# CTHT_0038510 – Putative transporter protein, Chaetomium thermophilum

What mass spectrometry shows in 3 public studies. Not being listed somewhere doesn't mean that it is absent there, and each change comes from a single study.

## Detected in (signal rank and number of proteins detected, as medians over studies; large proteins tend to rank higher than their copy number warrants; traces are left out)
- cultured cells: no. 870 of 5000 (1 study)
- mycelium: no. 2100 of 3700 (1 study)

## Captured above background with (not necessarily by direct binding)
- anti-FLAG pull-downs from Chaetomium thermophilum membranes | SND3-TwinStrep/CCDC47-FLAG pull-down vs wild-type control pull-down | 2.8x (n=4)